# YTHDF2 (YTH domain-containing family protein 2), Homo sapiens (entries 1 to 266 of 799)

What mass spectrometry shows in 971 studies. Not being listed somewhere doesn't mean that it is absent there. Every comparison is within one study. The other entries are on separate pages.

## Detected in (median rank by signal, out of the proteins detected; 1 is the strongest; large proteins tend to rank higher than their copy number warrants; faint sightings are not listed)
HEL cells	rank 340 of 5500 (1 study)
exocrine pancreas parenchyma	rank 590 of 5900 (1 study)
Flp-In T-REx 293 cells	rank 730 of 8300 (1 study)
colon cancer cells	rank 640 of 6100 (1 study)
embryoid bodies	rank 760 of 7200 (1 study)
HaCaT cells (Homo sapiens with Human alphaherpesvirus 1)	rank 710 of 5800 (1 study)
MEL202 R625G-DEG cells	rank 840 of 7900 (1 study)
MD55A3 cells	rank 850 of 7700 (1 study)
Flp-In 293 cells	rank 860 of 7700 (1 study)
Ewing sarcoma cells	rank 850 of 7300 (1 study)
pluripotent stem cells	rank 790 of 5600 (1 study)
TIG-3 cells	rank 870 of 6700 (1 study)
NLF cells	rank 650 of 3600 (1 study)
T-REx-293 cells	rank 920 of 7100 (2 studies, 860 to 990)
HEK293 Flp-In cells	rank 1000 of 8400 (1 study)
BLM cells	rank 990 of 7700 (1 study)
UT-7 cells	rank 870 of 5900 (1 study)
SK-N-BE(2) cells	rank 930 of 6600 (2 studies, 780 to 1100)
OCI-Ly1 cells	rank 1000 of 7900 (1 study)
SK-MEL-2 cells	rank 1100 of 8000 (1 study)
telencephalic organoids	rank 940 of 5900 (1 study)
NBL-S cells	rank 770 of 3900 (1 study)
neural stem cell spheroids	rank 640 of 2600 (1 study)
SK-N-BE(2) cells (Homo sapiens with Human alphaherpesvirus 3)	rank 930 of 5600 (1 study)
K029A cells	rank 1000 of 6600 (1 study)
neural progenitor cells	rank 1100 of 7300 (3 studies, 950 to 1700)
kidney tubular epithelial cells	rank 1200 of 9200 (1 study)
NT2 cells	rank 1000 of 6100 (2 studies, 580 to 1500)
lymphoma cell lines	rank 1200 of 9100 (1 study)
neurons	rank 990 of 5800 (1 study)
induced pluripotent stem cells	rank 1100 of 7200 (19 studies, middle half 940 to 1800)
T-ALL cells	rank 920 of 4800 (2 studies, 910 to 930)
iPSC-derived dopaminergic neurons	rank 1300 of 8800 (1 study)
NALM-6 cells	rank 1200 of 8100 (1 study)
trophectoderm-like cells	rank 1300 of 8600 (1 study)
SK-MEL-147 cells	rank 1300 of 8000 (1 study)
B-ALL cells	rank 610 of 1800 (1 study)
LPS141 cells	rank 1300 of 8200 (1 study)
embryonic stem cells	rank 1200 of 7100 (6 studies, 850 to 1600)
double-positive cells	rank 1100 of 5800 (1 study)
BeWo b30 cells	rank 920 of 4000 (1 study)
SEM cells	rank 1300 of 8100 (1 study)
OV81.2 cells	rank 1200 of 7200 (1 study)
SKOV3-IP1 cells	rank 1200 of 6300 (1 study)
hematopoietic stem cells	rank 870 of 3500 (1 study)
A2780 cells	rank 1200 of 6100 (4 studies, 1000 to 1400)
LX-2 cells	rank 1300 of 7300 (2 studies, 840 to 1700)
hTERT RPE-1 cells	rank 1300 of 7100 (3 studies, 1100 to 2300)
HEK293T cells	rank 1100 of 5200 (47 studies, middle half 840 to 1300)
SW620 cells	rank 1200 of 6500 (5 studies, 1100 to 1400)
HEK293T cells (Homo sapiens with Severe acute respiratory syndrome coronavirus 2)	rank 1100 of 5200 (1 study)
Panc-1 cells	rank 1200 of 6200 (6 studies, 700 to 2700)
HEK293 cells	rank 1200 of 5900 (46 studies, middle half 1000 to 1500)
neural stem cells	rank 1400 of 8400 (2 studies, 1100 to 1700)
LP-1 cells	rank 1400 of 8100 (1 study)
Mast97 cells	rank 1500 of 8700 (1 study)
293T cells (Homo sapiens with Severe acute respiratory syndrome coronavirus 2)	rank 1400 of 7600 (1 study)
KM12L4a cells	rank 1200 of 5600 (1 study)
liver sinusoidal endothelial cells	rank 1300 of 6800 (1 study)
HUVEC-CS cells	rank 1200 of 5900 (1 study)
K562 cells	rank 1200 of 5900 (23 studies, middle half 960 to 1700)
NCI-H2030 cells	rank 1300 of 6500 (2 studies, 1200 to 1400)
SNU-C5 cells (Homo sapiens with Escherichia coli)	rank 1600 of 9100 (1 study)
HFFF2 cells (Homo sapiens with Human betaherpesvirus 5)	rank 1300 of 6800 (1 study)
JeKo-1 cells	rank 1200 of 5500 (1 study)
SCC13 cells	rank 1100 of 4400 (1 study)
RS4;11 cells	rank 1300 of 5800 (1 study)
GSC456 glioblastoma stem cells	rank 1400 of 7000 (1 study)
HPB-ALL cells	rank 940 of 3200 (1 study)
HAP1 cells	rank 1400 of 7000 (12 studies, middle half 1200 to 1800)
Mono-Mac-6 cells	rank 1300 of 6000 (1 study)
HFE145 cells	rank 820 of 2400 (1 study)
TEX cells	rank 1400 of 6800 (1 study)
PL-21 cells	rank 1300 of 5700 (1 study)
HMC3 cells	rank 1500 of 8100 (2 studies, 1500 to 1600)
NCI-H23 cells	rank 1200 of 5400 (2 studies, 1100 to 1400)
PLB-985 cells	rank 1300 of 5900 (1 study)
Huh7 cells (Homo sapiens with Severe acute respiratory syndrome coronavirus 2)	rank 1500 of 7600 (1 study)
naive pluripotent stem cells	rank 1100 of 4300 (1 study)
Merkel cell carcinoma xenograft tumor (Homo sapiens with Mus musculus)	rank 1800 of 11000 (1 study)
brain organoids (Homo sapiens with Oropouche virus)	rank 1200 of 5200 (1 study)
MM6 cells	rank 1300 of 5900 (1 study)
HEL92.1.7 cells	rank 1300 of 5800 (1 study)
P12-ICHIKAWA cells	rank 1000 of 3300 (1 study)
JJN-3 cells	rank 1600 of 8400 (1 study)
MKN45 cells	rank 860 of 2400 (1 study)
SH-SY5Y cells	rank 1500 of 7100 (15 studies, middle half 1300 to 1900)
A1847 cells	rank 1200 of 4400 (1 study)
iPSC-derived neurons	rank 1400 of 6600 (5 studies, 780 to 4600)
SUP-T1 cells	rank 920 of 2700 (2 studies, 910 to 920)
Patu-T cells	rank 930 of 2800 (1 study)
Jurkat cells	rank 1300 of 5600 (19 studies, middle half 960 to 1600)
OCI-AML5 cells	rank 1400 of 5900 (1 study)
H9 embryonic stem cells	rank 1200 of 4600 (1 study)
LS174T cells	rank 1200 of 4700 (2 studies, 1200 to 1300)
BJ-5ta cells	rank 1400 of 6400 (1 study)
RKO cells	rank 1300 of 5200 (9 studies, middle half 1100 to 1500)
SNU-C5 cells	rank 1600 of 8000 (1 study)
AC16 cells	rank 1400 of 6500 (2 studies, 1100 to 1800)
Huh7 xenograft tumor (Homo sapiens with Mus musculus)	rank 1200 of 4400 (1 study)
QH cells	rank 1100 of 3500 (1 study)
A431 cells	rank 1400 of 6200 (4 studies, 700 to 3300)
MO3.13 cells	rank 890 of 2400 (2 studies, 420 to 1400)
D283 Med cells	rank 1800 of 9600 (1 study)
MIA PaCa-2 cells	rank 1400 of 5600 (10 studies, middle half 1100 to 2000)
neuroblastoma cells	rank 950 of 2700 (2 studies, 510 to 1400)
CCRF-CEM cells	rank 1100 of 3600 (1 study)
MAST109 cells	rank 1700 of 8700 (1 study)
ALL-SIL cells	rank 1100 of 3300 (1 study)
HCT-15 cells	rank 1400 of 5900 (2 studies, 1400 to 1500)
RD cells	rank 1600 of 7700 (2 studies, 1600 to 1700)
EOL-1 cells	rank 1400 of 5900 (1 study)
OCI-AML2 cells	rank 1400 of 5200 (2 studies, 1300 to 1400)
HT-29 cells	rank 1600 of 7100 (6 studies, 1200 to 2600)
RPMI-8226 cells	rank 1500 of 6200 (2 studies, 1300 to 1700)
LOUCY cells	rank 1200 of 3600 (1 study)
HEK293A cells	rank 1300 of 4400 (1 study)
frontal lobe	rank 1000 of 3000 (1 study)
HL-60 cells	rank 1400 of 5500 (4 studies, 1300 to 1900)
OCI-AML3 cells	rank 1300 of 4300 (3 studies, 1100 to 1400)
H441 cells	rank 1700 of 7600 (3 studies, 1400 to 2700)
fibroblasts (Homo sapiens with human cytomegalovirus)	rank 1600 of 6600 (1 study)
1321N1 cells	rank 2000 of 11000 (1 study)
BxPC-3 cells	rank 1100 of 3300 (3 studies, 1100 to 1500)
PEER cells	rank 1100 of 3400 (1 study)
143B cells	rank 1300 of 4500 (1 study)
bone marrow plasma cells	rank 1200 of 3900 (1 study)
LNCaP AI cells	rank 1600 of 6700 (1 study)
MOLT-16 cells	rank 1100 of 3400 (1 study)
A375R cells	rank 1500 of 5600 (1 study)
KM12SM cells	rank 1600 of 6700 (1 study)
293T cells	rank 1400 of 5400 (2 studies, 1400 to 1500)
KG-1 cells	rank 1500 of 6000 (1 study)
head and neck squamous cell carcinoma tumor	rank 1900 of 9200 (1 study)
bronchial epithelial cells	rank 1200 of 3600 (2 studies, 670 to 1700)
KCNR cells	rank 1800 of 8700 (1 study)
SD-1 cells	rank 1500 of 5700 (1 study)
KM12C cells	rank 1600 of 6800 (1 study)
NUGC-4 cells	rank 960 of 2300 (1 study)
U1 cells (Homo sapiens with Human immunodeficiency virus 1)	rank 1600 of 6400 (1 study)
HSB-2 cells	rank 1200 of 3300 (1 study)
KARPAS-45 cells	rank 1200 of 3400 (1 study)
Ramos cells	rank 1500 of 5500 (4 studies, 1400 to 2000)
KM12 cells	rank 1500 of 5500 (2 studies, 1400 to 1600)
22Rv1 cells	rank 1400 of 5100 (8 studies, middle half 1300 to 1500)
OPM-2 cells	rank 1800 of 8100 (1 study)
MOLT-4 cells	rank 1500 of 5600 (2 studies, 1300 to 1800)
OV231 cells	rank 1700 of 7200 (1 study)
SIG-M5 cells	rank 1600 of 5800 (1 study)
NCI-H929 cells	rank 1900 of 8500 (1 study)
NT2-D1 cells	rank 1400 of 4800 (1 study)
osteosarcoma cells	rank 1700 of 7100 (1 study)
KG-1a cells	rank 1600 of 6000 (1 study)
VL-17A cells	rank 1600 of 6100 (1 study)
WM239A cells	rank 1800 of 7200 (1 study)
MV4-11 cells	rank 1700 of 6300 (6 studies, 1300 to 4700)
IMR-90 cells	rank 1800 of 7500 (1 study)
HCT116 cells	rank 1500 of 5300 (33 studies, middle half 1200 to 1800)
C1R cells	rank 990 of 2200 (1 study)
Expi293F cells	rank 1200 of 3400 (1 study)
ERα-CALUX cells	rank 1400 of 4700 (1 study)
hepatic stellate cells	rank 1700 of 6400 (1 study)
CD34+ hematopoietic stem/progenitor cells	rank 1800 of 7000 (1 study)
AsPC-1 cells	rank 1500 of 5300 (2 studies, 1300 to 1800)
SK-MEL-239 cells	rank 1500 of 4700 (1 study)
SW480 cells	rank 1700 of 6700 (8 studies, middle half 1200 to 2200)
A549 cells (Homo sapiens with Simian adenovirus Y25 with Severe acute respiratory syndrome coronavirus 2)	rank 1700 of 6400 (1 study)
1BR3-hTERT cells	rank 1800 of 7400 (1 study)
SW1990 cells	rank 1800 of 7000 (1 study)
activated CD4+ T cells	rank 1300 of 3400 (1 study)
DLD-1 cells	rank 1300 of 3800 (9 studies, middle half 1100 to 1700)
OCI cells	rank 1200 of 2900 (1 study)
HFFF-TERT fibroblasts (Homo sapiens with Human betaherpesvirus 5)	rank 1800 of 7000 (2 studies)
ME-1 cells	rank 1600 of 5800 (1 study)
U937 cells	rank 1600 of 5400 (6 studies, 870 to 2300)
skin fibroblasts	rank 1400 of 4100 (7 studies, 950 to 2600)
SU-DIPGXIII cells	rank 1100 of 2600 (1 study)
pluripotent stem cell-derived neurons	rank 1400 of 4100 (1 study)
Kasumi-1 cells	rank 1500 of 4500 (3 studies, 1400 to 2300)
SW48 cells	rank 1300 of 3400 (1 study)
SKM-1 cells	rank 1700 of 6000 (1 study)
THP-1 cells	rank 1600 of 5100 (15 studies, middle half 1500 to 1900)
induced neurons	rank 1700 of 5900 (3 studies, 1600 to 2500)
iPS cells	rank 1300 of 3400 (5 studies, 880 to 2000)
imBMEP-A cells	rank 1300 of 3500 (1 study)
ACHN cells	rank 1300 of 3400 (1 study)
BT40 cells	rank 1500 of 4600 (1 study)
IMR-32 cells	rank 1200 of 3200 (1 study)
DKFZ-BT40 cells	rank 1700 of 5600 (1 study)
Hep3B2.1-7 cells	rank 1800 of 6600 (1 study)
SUM159PT cells	rank 1600 of 5600 (5 studies, 710 to 3200)
HMy2.C1R cells	rank 2000 of 7700 (1 study)
OE33 cells	rank 1500 of 4600 (2 studies, 1400 to 1600)
bronchial epithelial cells (Homo sapiens with Severe acute respiratory syndrome coronavirus 2)	rank 1600 of 5400 (1 study)
A375 cells	rank 1700 of 6000 (13 studies, middle half 1400 to 1900)
ovarian clear cell carcinoma cells	rank 1800 of 6100 (1 study)
NCH82 cells	rank 1100 of 2600 (1 study)
giant cell tumor of bone cells	rank 1900 of 7000 (1 study)
PC-3 cells	rank 1800 of 6400 (9 studies, middle half 1600 to 2400)
Caki-1 cells	rank 1300 of 3400 (1 study)
iPSC-derived astrocytes (Homo sapiens with JC polyomavirus)	rank 2000 of 7600 (1 study)
LS180 cells	rank 2400 of 11000 (1 study)
SK-MEL-28 cells	rank 1900 of 7000 (2 studies)
BEAS-2B cells	rank 1200 of 2500 (3 studies, 340 to 2900)
iPSC-derived endothelial cells	rank 1900 of 6700 (1 study)
LNCaP cells	rank 1600 of 5000 (8 studies, middle half 950 to 2500)
N/TERT keratinocytes	rank 1600 of 4700 (1 study)
gastric cancer cell lines	rank 2000 of 7500 (1 study)
HPDE cells	rank 1200 of 2500 (1 study)
MOLM-13 cells	rank 1800 of 5800 (3 studies, 1500 to 2100)
colorectal cancer organoids	rank 1800 of 6200 (3 studies, 1500 to 4100)
brain endothelial cells	rank 2100 of 8500 (1 study)
cultured cancer cells	rank 2100 of 8300 (1 study)
JHOC-5 cells	rank 1900 of 6900 (2 studies, 1500 to 2300)
OMM2.5 cells	rank 1400 of 3400 (1 study)
HBEC3-KT cells	rank 1600 of 4600 (1 study)
pancreatic stroma	rank 1700 of 5300 (1 study)
BE(2)-C cells	rank 1700 of 5400 (2 studies, 840 to 2600)
SET-2 cells	rank 1800 of 5900 (1 study)
HD-MB03 cells	rank 1600 of 4300 (2 studies, 1400 to 1700)
OVSAHO cells	rank 1700 of 5000 (1 study)
GP2d cells	rank 1900 of 6200 (1 study)
NCI-H1650 cells	rank 1400 of 3300 (1 study)
intrahepatic cholangiocarcinoma cell lines	rank 1200 of 2700 (1 study)
SK-N-BE(2)-C cells	rank 1600 of 4700 (1 study)
Huh-7 Lunet cells	rank 1200 of 2700 (1 study)
OVCAR-8 cells	rank 1900 of 6300 (2 studies, 1500 to 2300)
SUIT-2 cells	rank 1200 of 2500 (1 study)
SK-OV-3 cells	rank 1700 of 4800 (3 studies, 800 to 1900)
luminal progenitor cells	rank 1800 of 5800 (1 study)
nasal epithelium ALI culture	rank 1600 of 4300 (1 study)
OVCAR-3 cells	rank 2200 of 8700 (2 studies, 2200 to 2300)
ES-2 cells	rank 1700 of 4800 (1 study)
SNU-423 cells	rank 2000 of 6600 (1 study)
lentoid bodies	rank 2300 of 8700 (1 study)
RPE1 cells	rank 1500 of 3800 (4 studies, 1200 to 1600)
glioblastoma cells	rank 2100 of 7200 (3 studies, 1500 to 2300)
PNT1A cells	rank 1800 of 5300 (1 study)
MDA-MB-231 cells	rank 1600 of 4600 (34 studies, middle half 1500 to 2400)
stem cell-derived cerebral organoids	rank 1800 of 5600 (1 study)
BT-549 cells	rank 2000 of 7000 (3 studies, 660 to 2400)
OECM-1 cells	rank 2000 of 6700 (1 study)
dermal fibroblasts	rank 1900 of 5800 (6 studies, 1400 to 3400)
H460 cells	rank 1700 of 4800 (2 studies, 1200 to 2100)
C-28/I2 cells	rank 1500 of 3800 (1 study)
LUHMES cells	rank 1700 of 4700 (2 studies, 960 to 2400)
VCaP cells	rank 2000 of 6300 (2 studies, 1700 to 2200)
dermal microvascular endothelial cells	rank 2000 of 6700 (2 studies, 2000 to 2100)
foreskin fibroblasts	rank 1800 of 5100 (2 studies, 1600 to 1900)
valve interstitial cells	rank 2100 of 7600 (1 study)
SNU-387 cells	rank 2000 of 6300 (2 studies, 1600 to 2300)
IGROV1 cells	rank 1800 of 5200 (1 study)
SaOS-2 cells	rank 1800 of 5400 (2 studies, 1800 to 1900)
cortical organoids	rank 1700 of 4700 (2 studies)
pancreatic cancer cells	rank 2100 of 7000 (2 studies, 1800 to 2400)
cortical plate	rank 1300 of 2600 (1 study)
NCI-H1975 cells	rank 1900 of 5500 (2 studies, 1700 to 2000)
DAOY cells	rank 1900 of 5900 (2 studies, 1900 to 2000)
trophectoderm stem cells	rank 1400 of 3000 (1 study)
KMS-34 cells	rank 1700 of 4700 (1 study)
melanoma tumor	rank 1300 of 2700 (1 study)
low-grade serous ovarian cancer cells	rank 1500 of 3400 (1 study)
bronchial epithelial cells (Homo sapiens with Severe acute respiratory syndrome-related coronavirus)	rank 1900 of 5400 (1 study)
Ishikawa cells	rank 1900 of 5400 (2 studies, 1300 to 2400)
ECRF24 cells	rank 1500 of 3300 (1 study)
keratinocytes	rank 1600 of 4100 (6 studies, 1000 to 1900)